**Alpha- and gamma-adaptin-binding protein p34 (Aagab) in Mus musculus [Q8R2R3]**

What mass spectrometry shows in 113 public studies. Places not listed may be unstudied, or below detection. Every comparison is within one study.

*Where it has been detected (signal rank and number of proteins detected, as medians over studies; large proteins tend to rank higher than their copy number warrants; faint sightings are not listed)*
lens fiber cells: #1300 of 2300 (1 study)
reticulocytes: #1500 of 2700 (1 study)
induced regulatory T cells: #1900 of 3800 (1 study)
gastruloids: #2400 of 5000 (1 study)
pancreas: #3100 of 7900 (1 study)
testis: #3400 of 9500 (2 studies, 2400 to 4500)
blood progenitor cells: #3300 of 8300 (1 study)
lens: #2000 of 3100 (2 studies)
peritoneal macrophages: #3000 of 6800 (1 study)
osteoclasts: #2200 of 3400 (1 study)
cortical neurons: #3200 of 6900 (1 study)
corpus callosum: #2600 of 4500 (1 study)
microglia: #3300 of 6700 (6 studies, 2300 to 4200)
BV-2 cells: #3700 of 8100 (1 study)
T cells: #3600 of 7400 (1 study)
spermatocytes: #3500 of 7000 (1 study)
bone marrow-derived macrophages: #3400 of 6300 (5 studies, 2900 to 4100)
cultured microglia: #3800 of 7000 (1 study)
MutuDC cells: #3600 of 6400 (1 study)
colon: #4400 of 9400 (2 studies, 3100 to 5800)
immortalized macrophages: #3300 of 4900 (1 study)
liver: #4000 of 7000 (7 studies, 3100 to 6000)
hippocampus: #3900 of 6700 (8 studies, middle half 3600 to 4400)
embryonic stem cells: #4000 of 7200 (5 studies, 3000 to 4500)
colon epithelial cells: #3300 of 4700 (1 study)
retinal progenitor cells: #3300 of 4700 (1 study)
CD8+ T cells: #4000 of 7100 (4 studies, 3200 to 4300)
cortex: #3900 of 6700 (1 study)
iKras PDAC cells: #3400 of 5100 (1 study)
primary neurons: #4700 of 9200 (1 study)
ML-1 cells: #4100 of 7000 (1 study)
γδT17 cells: #3800 of 6100 (1 study)
bone marrow inflammatory monocytes: #4100 of 6700 (1 study)
hippocampal neurons: #4300 of 7300 (2 studies, 4000 to 4700)
AML cells: #3800 of 5600 (1 study)
Th2 cells: #4400 of 7200 (1 study)
immortalized bone marrow-derived macrophages: #4100 of 6300 (1 study)
cytotoxic T cells: #4300 of 6700 (4 studies, 3000 to 4700)
anterior presomitic mesoderm: #4600 of 7500 (1 study)
hypothalamus: #4100 of 6200 (2 studies, 3900 to 4300)
B cells: #4400 of 7000 (2 studies, 4300 to 4600)
B16-F10 cells: #4600 of 7400 (1 study)
splenic red pulp macrophages: #4300 of 6400 (1 study)
posterior presomitic mesoderm: #4600 of 7400 (1 study)
embryo head: #4600 of 7400 (1 study)
thalamus: #5100 of 8800 (1 study)
visceral adipose tissue: #5100 of 8700 (1 study)
IMG microglial cells: #4800 of 7700 (2 studies, 4600 to 5000)
cerebral cortex: #4600 of 7100 (2 studies, 4500 to 4700)
spinal cord macrophages: #5000 of 8400 (1 study)
kidney tubules: #4500 of 6600 (1 study)
embryonic fibroblasts: #4800 of 7300 (6 studies, 3400 to 5700)
pluripotent stem cells: #4700 of 7000 (1 study)
retina: #5000 of 7700 (1 study)
gonadal white adipocytes: #5000 of 7600 (1 study)
subcutaneous adipose tissue: #5400 of 8700 (1 study)
spleen: #5400 of 8500 (4 studies, 5200 to 5900)
podocytes: #5000 of 7400 (1 study)
brain: #5600 of 8900 (4 studies, 3200 to 6100)
somites: #5200 of 7500 (1 study)
ovary: #5500 of 7900 (1 study)
glomeruli: #6100 of 9700 (1 study)

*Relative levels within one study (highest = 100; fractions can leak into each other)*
fractions of neural stem cells: cytosol 100, whole 73, nucleus 24

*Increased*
B cells purified from lymph nodes of adult C57BL/6 mice | anti-IgM + anti-CD40 (40 h) vs naive | 1.6x (n=3)
mouse embryonic stem cells (E14TG2a) differentiated towards epiblast-like cells | 48 h of epiblast-like cell induction vs untreated | 2.2x (n=4)
mouse embryonic stem cells (E14TG2a) differentiated towards epiblast-like cells | 72 h of epiblast-like cell induction vs untreated | 1.6x (n=4)
mouse embryonic stem cell-derived gastruloids | 48 h vs 0 h | 2.4x (n=3)
mouse embryonic stem cell-derived gastruloids | 72 h vs 0 h | 2.5x (n=3)
mouse embryonic stem cell-derived gastruloids | 96 h vs 0 h | 2x (n=3)
mouse macrophages in culture | Neisseria OMVs (50 µg/mL, 24 h) vs PBS | 2x (n=3)

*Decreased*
primary B cells from mouse lymph nodes | activated vs naive | 2.3x (n=3)
corpus callosum of mice | lysolecithin lesion at 7 dpi vs no injection | 1.6x (n=4)
corpus callosum of mice | lysolecithin lesion at 14 dpi vs no injection | 1.7x (n=5)
mouse embryonic fibroblasts and early iPSC colonies during reprogramming with Yamanaka factors | CYLD-deficient vs wild-type, day 3 of reprogramming | 2.7x (n=3)
mouse embryonic fibroblasts and early iPSC colonies during reprogramming with Yamanaka factors | CYLD-deficient vs wild-type, day 4 of reprogramming | 2.9x (n=3)
liver of mice | HPRT1 DsiRNA lipid nanoparticles vs no lipid nanoparticles, LDLR knockout | 4.4x (n=3)
liver of adult male CD2F1 mice | C26 tumour-bearing cachexia vs PBS control, both vehicle-treated | 1.6x (n=4)
CD11b-positive microglia isolated from cerebrum of mice | APP NL-G-F knock-in vs wild type, 12 months old | 1.7x (n=3)
primary hepatocytes isolated from liver of adult male C57BL/6NTac mice and 2D-cultured vs liver of adult male C57BL/6NTac mice | 24 h 2D culture of primary hepatocytes vs whole liver | 8.7x (n=8)
RAW264.7-Dox-Cas9 mouse macrophage cells with Cas9 induced by doxycycline | LPS vs untreated, in ROSA control knockout cells | 1.7x (n=3)
sorted blood reticulocytes of mice | Maea conditional knockout (Vav1-Cre) vs wild type | 1.4x (n=2)
sorted male germ cells from mouse testis | zygotene vs leptotene spermatocytes | 18x (n=3)

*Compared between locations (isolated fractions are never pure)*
mouse neural stem cells | nucleus vs whole cell input | 3.1x lower (n=4)
mouse neural stem cells | nucleus vs cytosol | 4.2x lower (n=4)

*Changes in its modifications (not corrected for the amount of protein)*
S211 phosphorylation (Q8R2R3): cortex of 4-6 week-old mice | TrkC D240A;D242A knock-in vs wild type | 1.6x lower (n=4)
S211 phosphorylation (Q8R2R3): Erk1-knockout, Erk2-null mouse embryonic stem cells expressing analogue-sensitive Erk2 Q103A and inducible cRAF-ErT2 | 1-NM-PP1 vs DMSO pretreatment, both with 4OHT induction | 1.6x lower (n=3)
S211 phosphorylation (Q8R2R3): mouse mammary tumour cells with a conditional p38a (Mapk14) allele, SILAC-labelled cultures, phosphopeptide-enriched | p38a deletion (4-hydroxytamoxifen) vs ethanol vehicle | 2.8x higher (n=7)
S312 phosphorylation (Q8R2R3): quiescent primary lung fibroblasts from mice, grown to confluence in culture | 32 °C vs 37 °C, both in 350 mOsm/l medium | 1.4x higher (n=2)
T213 phosphorylation (Q8R2R3): mouse mammary tumour cells with a conditional p38a (Mapk14) allele, SILAC-labelled cultures, phosphopeptide-enriched | p38a deletion (4-hydroxytamoxifen) vs ethanol vehicle | 2.9x higher (n=7)